# 3-octaprenyl-4-hydroxybenzoate carboxy-lyase (ubiD), Escherichia coli

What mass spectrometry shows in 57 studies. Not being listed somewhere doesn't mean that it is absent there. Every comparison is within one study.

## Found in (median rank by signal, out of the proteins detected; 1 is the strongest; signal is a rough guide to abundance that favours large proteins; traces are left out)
- cultured cells (Escherichia coli with Escherichia virus T7) — #470 of 2700 (1 study)
- cultured cells (Escherichia coli with Piromyces finnis) — #440 of 1600 (1 study)
- cultured cells — #830 of 1900 (50 studies, middle half 680 to 960)
- biofilm — #910 of 2100 (2 studies, 840 to 970)
- cultured cells (Escherichia coli with Escherichia phage hildybeyeler) — #1200 of 2400 (1 study)
- cultured cells (Escherichia coli with Eggerthella lenta) — #880 of 1300 (1 study)

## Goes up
- aerobic vs anaerobic growth, wild type — uropathogenic Escherichia coli CFT073 cells grown in MOPS glucose minimal medium — 1.6× (n=3)
- aerobic vs anaerobic growth, wild type — Escherichia coli K-12 MG1655 cells grown in MOPS glucose minimal medium — 1.5× (n=3)
- 5x rnpA49 amplification vs rnpA49 parent, both at 30 C — Escherichia coli K-12 MG1655 cultures — 1.4× (n=2)
- 5x rnpA49 amplification vs rnpA49 parent, both at 40 C — Escherichia coli K-12 MG1655 cultures — 1.3× (n=2)
- evolved K4Me1 vs K4e parental strain — engineered formatotrophic Escherichia coli K4 strains — 1.6× (n=3)
- evolved K4Me2 vs K4e parental strain — engineered formatotrophic Escherichia coli K4 strains — 1.6× (n=3)

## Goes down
- nitroxoline-resistant mutant M10 vs wild type — Escherichia coli ATCC 25922 grown to early stationary phase in Mueller-Hinton broth — 1.5× (n=4)

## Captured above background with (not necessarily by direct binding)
- Ap3A photoaffinity probe with UV vs beads only — streptavidin pull-downs from wild-type Escherichia coli cell lysate — quantified only in Ap3A probe (n=3)
- phosphohistidine analog probe pull-down vs methyl control probe pull-down — photoaffinity probe streptavidin pull-downs from Escherichia coli K-12 lysate — 5.2× (n=3)